# A0A287GA50 – Phosphotransferase, Hordeum vulgare

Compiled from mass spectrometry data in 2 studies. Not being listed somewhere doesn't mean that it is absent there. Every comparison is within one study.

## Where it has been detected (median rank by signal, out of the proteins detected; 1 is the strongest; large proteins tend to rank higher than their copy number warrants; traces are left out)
- root | no. 180 of 1900 (1 study)
- shoot | no. 310 of 1800 (1 study)
- root tip | no. 1100 of 3900 (1 study)

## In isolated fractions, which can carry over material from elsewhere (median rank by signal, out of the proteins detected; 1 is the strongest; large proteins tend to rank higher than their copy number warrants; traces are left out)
- root tip, chromosome-depleted fraction | no. 560 of 4200 (1 study)
- root tip, chromosomes | no. 600 of 3400 (1 study)

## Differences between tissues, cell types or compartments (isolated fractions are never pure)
- shoot vs root, untreated [Hordeum vulgare]: 1.6x lower (n=3)